# Arabidopsis thaliana NRPD1 DNA-directed RNA polymerase IV subunit 1 [Q9LQ02]

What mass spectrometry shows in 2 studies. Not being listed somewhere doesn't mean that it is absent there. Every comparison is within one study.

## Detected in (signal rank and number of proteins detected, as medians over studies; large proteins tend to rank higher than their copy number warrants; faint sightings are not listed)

* cultured cells — rank 340 of 3500 (1 study)

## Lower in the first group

* Arabidopsis thaliana suspension cell cultures | phosphate vs phosphate-starved | 1.6x (n=4)
* Arabidopsis thaliana suspension cell cultures | phosphate vs phosphite | 2.1x (n=4)

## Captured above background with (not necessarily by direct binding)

* anti-FLAG pull-downs from flowers of Arabidopsis thaliana | NRPD1-3xFLAG pull-down vs nrpd1-3 mutant without tag | quantified only in NRPD1 WT (n=3)